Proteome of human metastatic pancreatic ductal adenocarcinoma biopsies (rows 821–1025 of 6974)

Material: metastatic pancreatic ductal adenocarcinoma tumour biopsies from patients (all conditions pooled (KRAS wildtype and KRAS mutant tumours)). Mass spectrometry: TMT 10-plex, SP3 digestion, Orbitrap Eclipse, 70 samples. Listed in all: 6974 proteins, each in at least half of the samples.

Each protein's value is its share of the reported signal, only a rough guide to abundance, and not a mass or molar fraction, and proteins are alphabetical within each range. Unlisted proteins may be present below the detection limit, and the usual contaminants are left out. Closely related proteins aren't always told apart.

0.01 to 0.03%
{"Gene": "ABCF1", "Description": "ATP-binding cassette sub-family F member 1"}
{"Gene": "ACACA", "Description": "Acetyl-CoA carboxylase 1"}
{"Gene": "ACADM", "Description": "Medium-chain specific acyl-CoA dehydrogenase, mitochondrial"}
{"Gene": "ACAT2", "Description": "Acetyl-CoA acetyltransferase, cytosolic"}
{"Gene": "ACSS3", "Description": "Acyl-CoA synthetase short-chain family member 3, mitochondrial"}
{"Gene": "ADD1", "Description": "Alpha-adducin"}
{"Gene": "ADD3", "Description": "Gamma-adducin"}
{"Gene": "AFG3L2", "Description": "Mitochondrial inner membrane m-AAA protease component AFG3L2"}
{"Gene": "AGRN", "Description": "Agrin"}
{"Gene": "AIMP1", "Description": "Aminoacyl tRNA synthase complex-interacting multifunctional protein 1"}
{"Gene": "AKAP12", "Description": "A-kinase anchor protein 12"}
{"Gene": "AKR7A3", "Description": "Aldo-keto reductase family 7 member A3"}
{"Gene": "ALDH1B1", "Description": "Aldehyde dehydrogenase X, mitochondrial"}
{"Gene": "ALDH7A1", "Description": "Alpha-aminoadipic semialdehyde dehydrogenase"}
{"Gene": "ALDH9A1", "Description": "4-trimethylaminobutyraldehyde dehydrogenase"}
{"Gene": "AMBP", "Description": "Protein AMBP"}
{"Gene": "ANK1", "Description": "Ankyrin-1"}
{"Gene": "ANP32E", "Description": "Acidic leucine-rich nuclear phosphoprotein 32 family member E"}
{"Gene": "ANXA7", "Description": "Annexin A7"}
{"Gene": "AP2A2", "Description": "AP-2 complex subunit alpha-2"}
{"Gene": "AP2B1", "Description": "AP-2 complex subunit beta"}
{"Gene": "ARL8B", "Description": "ADP-ribosylation factor-like protein 8B"}
{"Gene": "ATP2B4", "Description": "Plasma membrane calcium-transporting ATPase 4"}
{"Gene": "ATXN2", "Description": "Ataxin-2"}
{"Gene": "BAAT", "Description": "Bile acid-CoA:amino acid N-acyltransferase"}
{"Gene": "BCKDHA", "Description": "2-oxoisovalerate dehydrogenase subunit alpha, mitochondrial"}
{"Gene": "C1QC", "Description": "Complement C1q subcomponent subunit C"}
{"Gene": "C4A", "Description": "Complement C4-A"}
{"Gene": "C7", "Description": "Complement component C7"}
{"Gene": "C8B", "Description": "Complement component C8 beta chain"}
{"Gene": "CACYBP", "Description": "Calcyclin-binding protein"}
{"Gene": "CAMK2D", "Description": "Calcium/calmodulin-dependent protein kinase type II subunit delta"}
{"Gene": "CD44", "Description": "CD44 antigen"}
{"Gene": "CD47", "Description": "Leukocyte surface antigen CD47"}
{"Gene": "CFI", "Description": "Complement factor I"}
{"Gene": "CKM", "Description": "Creatine kinase M-type"}
{"Gene": "CKMT1A", "Description": "Creatine kinase U-type, mitochondrial"}
{"Gene": "CLIP1", "Description": "CAP-Gly domain-containing linker protein 1"}
{"Gene": "COL16A1", "Description": "Collagen alpha-1(XVI) chain"}
{"Gene": "COPG1", "Description": "Coatomer subunit gamma-1"}
{"Gene": "COX6B1", "Description": "Cytochrome c oxidase subunit 6B1"}
{"Gene": "CPNE3", "Description": "Copine-3"}
{"Gene": "CPSF6", "Description": "Cleavage and polyadenylation specificity factor subunit 6"}
{"Gene": "CTSC", "Description": "Dipeptidyl peptidase 1"}
{"Gene": "CUL1", "Description": "Cullin-1"}
{"Gene": "CYB5R3", "Description": "NADH-cytochrome b5 reductase 3"}
{"Gene": "CYBB", "Description": "NADPH oxidase 2"}
{"Gene": "DDB1", "Description": "DNA damage-binding protein 1"}
{"Gene": "DDRGK1", "Description": "DDRGK domain-containing protein 1"}
{"Gene": "DKC1", "Description": "H/ACA ribonucleoprotein complex subunit DKC1"}
{"Gene": "DNAH3", "Description": "Dynein axonemal heavy chain 3"}
{"Gene": "DNAJB11", "Description": "DnaJ homolog subfamily B member 11"}
{"Gene": "DNPEP", "Description": "Aspartyl aminopeptidase"}
{"Gene": "DOCK7", "Description": "Dedicator of cytokinesis protein 7"}
{"Gene": "DPP3", "Description": "Dipeptidyl peptidase 3"}
{"Gene": "DSG2", "Description": "Desmoglein-2"}
{"Gene": "DYNC1I2", "Description": "Cytoplasmic dynein 1 intermediate chain 2"}
{"Gene": "EEF1A2", "Description": "Elongation factor 1-alpha 2"}
{"Gene": "EIF2AK2", "Description": "Interferon-induced, double-stranded RNA-activated protein kinase"}
{"Gene": "EIF2S1", "Description": "Eukaryotic translation initiation factor 2 subunit 1"}
{"Gene": "EIF3B", "Description": "Eukaryotic translation initiation factor 3 subunit B"}
{"Gene": "EIF3D", "Description": "Eukaryotic translation initiation factor 3 subunit D"}
{"Gene": "EIF4H", "Description": "Eukaryotic translation initiation factor 4H"}
{"Gene": "EIF5B", "Description": "Eukaryotic translation initiation factor 5B"}
{"Gene": "EMILIN2", "Description": "EMILIN-2"}
{"Gene": "ENO2", "Description": "Gamma-enolase"}
{"Gene": "ENTPD5", "Description": "Nucleoside diphosphate phosphatase ENTPD5"}
{"Gene": "EPB41L2", "Description": "Band 4.1-like protein 2"}
{"Gene": "EPCAM", "Description": "Epithelial cell adhesion molecule"}
{"Gene": "ESYT1", "Description": "Extended synaptotagmin-1"}
{"Gene": "F11R", "Description": "Junctional adhesion molecule A"}
{"Gene": "FBLN2", "Description": "Fibulin-2"}
{"Gene": "FECH", "Description": "Ferrochelatase, mitochondrial"}
{"Gene": "FKBP5", "Description": "Peptidyl-prolyl cis-trans isomerase FKBP5"}
{"Gene": "FLII", "Description": "Protein flightless-1 homolog"}
{"Gene": "FLNC", "Description": "Filamin-C"}
{"Gene": "G3BP1", "Description": "Ras GTPase-activating protein-binding protein 1"}
{"Gene": "GGCT", "Description": "Gamma-glutamylcyclotransferase"}
{"Gene": "GLB1", "Description": "Beta-galactosidase"}
{"Gene": "GLG1", "Description": "Golgi apparatus protein 1"}
{"Gene": "GNB2", "Description": "Guanine nucleotide-binding protein G(I)/G(S)/G(T) subunit beta-2"}
{"Gene": "GTF2I", "Description": "General transcription factor II-I"}
{"Gene": "GUSB", "Description": "Beta-glucuronidase"}
{"Gene": "H2AX", "Description": "Histone H2AX"}
{"Gene": "HAO2", "Description": "2-Hydroxyacid oxidase 2"}
{"Gene": "HDAC1", "Description": "Histone deacetylase 1"}
{"Gene": "HGD", "Description": "Homogentisate 1,2-dioxygenase"}
{"Gene": "HLA-C", "Description": "HLA class I histocompatibility antigen, C alpha chain"}
{"Gene": "HLA-DRB1", "Description": "HLA class II histocompatibility antigen, DRB1 beta chain"}
{"Gene": "HMGA2", "Description": "High mobility group protein HMGI-C"}
{"Gene": "HMGB3", "Description": "High mobility group protein B3"}
{"Gene": "HNRNPH3", "Description": "Heterogeneous nuclear ribonucleoprotein H3"}
{"Gene": "HSD11B1", "Description": "11-beta-hydroxysteroid dehydrogenase 1"}
{"Gene": "HSD17B11", "Description": "Estradiol 17-beta-dehydrogenase 11"}
{"Gene": "IFI16", "Description": "Gamma-interferon-inducible protein 16"}
{"Gene": "IGHG4", "Description": "Immunoglobulin heavy constant gamma 4"}
{"Gene": "IGHV5-51", "Description": "Immunoglobulin heavy variable 5-51"}
{"Gene": "ILF2", "Description": "Interleukin enhancer-binding factor 2"}
{"Gene": "ITGA1", "Description": "Integrin alpha-1"}
{"Gene": "ITGA3", "Description": "Integrin alpha-3"}
{"Gene": "ITGA6", "Description": "Integrin alpha-6"}
{"Gene": "ITGAV", "Description": "Integrin alpha-V"}
{"Gene": "ITPR2", "Description": "Inositol 1,4,5-trisphosphate-gated calcium channel ITPR2"}
{"Gene": "JUP", "Description": "Junction plakoglobin"}
{"Gene": "KPNB1", "Description": "Importin subunit beta-1"}
{"Gene": "LACTB", "Description": "Serine beta-lactamase-like protein LACTB, mitochondrial"}
{"Gene": "LAMA5", "Description": "Laminin subunit alpha-5"}
{"Gene": "LAMB1", "Description": "Laminin subunit beta-1"}
{"Gene": "LAMB2", "Description": "Laminin subunit beta-2"}
{"Gene": "LAMB3", "Description": "Laminin subunit beta-3"}
{"Gene": "LAMC2", "Description": "Laminin subunit gamma-2"}
{"Gene": "LBR", "Description": "Delta(14)-sterol reductase LBR"}
{"Gene": "LGMN", "Description": "Legumain"}
{"Gene": "LIMS1", "Description": "LIM and senescent cell antigen-like-containing domain protein 1"}
{"Gene": "LRP1", "Description": "Prolow-density lipoprotein receptor-related protein 1"}
{"Gene": "LSP1", "Description": "Lymphocyte-specific protein 1"}
{"Gene": "LSS", "Description": "Lanosterol synthase"}
{"Gene": "ME2", "Description": "NAD-dependent malic enzyme, mitochondrial"}
{"Gene": "MFSD10", "Description": "Major facilitator superfamily domain-containing protein 10"}
{"Gene": "MIF", "Description": "Macrophage migration inhibitory factor"}
{"Gene": "MLC1", "Description": "Membrane protein MLC1"}
{"Gene": "MLEC", "Description": "Malectin"}
{"Gene": "MNDA", "Description": "Myeloid cell nuclear differentiation antigen"}
{"Gene": "MX1", "Description": "Interferon-induced GTP-binding protein Mx1"}
{"Gene": "MYO1B", "Description": "Unconventional myosin-Ib"}
{"Gene": "NANS", "Description": "N-acetylneuraminate-9-phosphate synthase"}
{"Gene": "NDUFS4", "Description": "NADH dehydrogenase [ubiquinone] iron-sulfur protein 4, mitochondrial"}
{"Gene": "NDUFV1", "Description": "NADH dehydrogenase [ubiquinone] flavoprotein 1, mitochondrial"}
{"Gene": "NHERF1", "Description": "Na(+)/H(+) exchange regulatory cofactor NHE-RF1"}
{"Gene": "NID1", "Description": "Nidogen-1"}
{"Gene": "NOP56", "Description": "Nucleolar protein 56"}
{"Gene": "NOP58", "Description": "Nucleolar protein 58"}
{"Gene": "NT5E", "Description": "5'-nucleotidase"}
{"Gene": "OLA1", "Description": "Obg-like ATPase 1"}
{"Gene": "OPA1", "Description": "Dynamin-like GTPase OPA1, mitochondrial"}
{"Gene": "PAG1", "Description": "Phosphoprotein associated with glycosphingolipid-enriched microdomains 1"}
{"Gene": "PARP4", "Description": "Protein mono-ADP-ribosyltransferase PARP4"}
{"Gene": "PCBD1", "Description": "Pterin-4-alpha-carbinolamine dehydratase"}
{"Gene": "PCCA", "Description": "Propionyl-CoA carboxylase alpha chain, mitochondrial"}
{"Gene": "PCYOX1", "Description": "Prenylcysteine oxidase 1"}
{"Gene": "PDCD6IP", "Description": "Programmed cell death 6-interacting protein"}
{"Gene": "PDIA5", "Description": "Protein disulfide-isomerase A5"}
{"Gene": "PGRMC1", "Description": "Membrane-associated progesterone receptor component 1"}
{"Gene": "PHB1", "Description": "Prohibitin 1"}
{"Gene": "PHYH", "Description": "Phytanoyl-CoA dioxygenase, peroxisomal"}
{"Gene": "PKLR", "Description": "Pyruvate kinase PKLR"}
{"Gene": "PLCG1", "Description": "1-phosphatidylinositol 4,5-bisphosphate phosphodiesterase gamma-1"}
{"Gene": "PLS3", "Description": "Plastin-3"}
{"Gene": "PON1", "Description": "Serum paraoxonase/arylesterase 1"}
{"Gene": "PPIF", "Description": "Peptidyl-prolyl cis-trans isomerase F, mitochondrial"}
{"Gene": "PREP", "Description": "Prolyl endopeptidase"}
{"Gene": "PRKAR2A", "Description": "cAMP-dependent protein kinase type II-alpha regulatory subunit"}
{"Gene": "PRPF8", "Description": "Pre-mRNA-processing-splicing factor 8"}
{"Gene": "PSMB8", "Description": "Proteasome subunit beta type-8"}
{"Gene": "PSMC2", "Description": "26S proteasome regulatory subunit 7"}
{"Gene": "PTPN1", "Description": "Tyrosine-protein phosphatase non-receptor type 1"}
{"Gene": "PTPRC", "Description": "Receptor-type tyrosine-protein phosphatase C"}
{"Gene": "RAB5C", "Description": "Ras-related protein Rab-5C"}
{"Gene": "RAN", "Description": "GTP-binding nuclear protein Ran"}
{"Gene": "RCC2", "Description": "Protein RCC2"}
{"Gene": "RDH11", "Description": "Retinol dehydrogenase 11"}
{"Gene": "RNF20", "Description": "E3 ubiquitin-protein ligase BRE1A"}
{"Gene": "RPL11", "Description": "Large ribosomal subunit protein uL5"}
{"Gene": "RPL36", "Description": "Large ribosomal subunit protein eL36"}
{"Gene": "RPS11", "Description": "Small ribosomal subunit protein uS17"}
{"Gene": "RPS16", "Description": "Small ribosomal subunit protein uS9"}
{"Gene": "RPS26", "Description": "Small ribosomal subunit protein eS26"}
{"Gene": "RPS3", "Description": "Small ribosomal subunit protein uS3"}
{"Gene": "RPSA", "Description": "Small ribosomal subunit protein uS2"}
{"Gene": "RSL1D1", "Description": "Ribosomal L1 domain-containing protein 1"}
{"Gene": "S100A10", "Description": "Protein S100-A10"}
{"Gene": "SAFB", "Description": "Scaffold attachment factor B1"}
{"Gene": "SAP18", "Description": "Histone deacetylase complex subunit SAP18"}
{"Gene": "SCCPDH", "Description": "Saccharopine dehydrogenase-like oxidoreductase"}
{"Gene": "SCP2", "Description": "Sterol carrier protein 2"}
{"Gene": "SEC13", "Description": "Protein SEC13 homolog"}
{"Gene": "SEC16A", "Description": "Protein transport protein Sec16A"}
{"Gene": "SEC23A", "Description": "Protein transport protein Sec23A"}
{"Gene": "SHMT1", "Description": "Serine hydroxymethyltransferase, cytosolic"}
{"Gene": "SLC25A13", "Description": "Electrogenic aspartate/glutamate antiporter SLC25A13, mitochondrial"}
{"Gene": "SLC27A2", "Description": "Long-chain fatty acid transport protein 2"}
{"Gene": "SMARCC2", "Description": "SWI/SNF complex subunit SMARCC2"}
{"Gene": "SNU13", "Description": "NHP2-like protein 1"}
{"Gene": "SPTA1", "Description": "Spectrin alpha chain, erythrocytic 1"}
{"Gene": "SPTBN2", "Description": "Spectrin beta chain, non-erythrocytic 2"}
{"Gene": "SRPRA", "Description": "Signal recognition particle receptor subunit alpha"}
{"Gene": "STBD1", "Description": "Starch-binding domain-containing protein 1"}
{"Gene": "STT3A", "Description": "Dolichyl-diphosphooligosaccharide--protein glycosyltransferase subunit STT3A"}
{"Gene": "STT3B", "Description": "Dolichyl-diphosphooligosaccharide--protein glycosyltransferase subunit STT3B"}
{"Gene": "SULT1A1", "Description": "Sulfotransferase 1A1"}
{"Gene": "TARDBP", "Description": "TAR DNA-binding protein 43"}
{"Gene": "TGOLN2", "Description": "Trans-Golgi network integral membrane protein 2"}
{"Gene": "TKFC", "Description": "Triokinase/FMN cyclase"}
{"Gene": "TLN2", "Description": "Talin-2"}
{"Gene": "TMED7", "Description": "Transmembrane emp24 domain-containing protein 7"}
{"Gene": "TMEM43", "Description": "Transmembrane protein 43"}
{"Gene": "TOP2B", "Description": "DNA topoisomerase 2-beta"}
{"Gene": "TPT1", "Description": "Translationally-controlled tumor protein"}
{"Gene": "UFL1", "Description": "E3 UFM1-protein ligase 1"}
{"Gene": "UQCRC1", "Description": "Cytochrome b-c1 complex subunit 1, mitochondrial"}
{"Gene": "VIL1", "Description": "Villin-1"}
{"Gene": "VWA1", "Description": "von Willebrand factor A domain-containing protein 1"}
{"Gene": "WBP11", "Description": "WW domain-binding protein 11"}
{"Gene": "YTHDC1", "Description": "YTH domain-containing protein 1"}
{"Gene": "ZC3H15", "Description": "Zinc finger CCCH domain-containing protein 15"}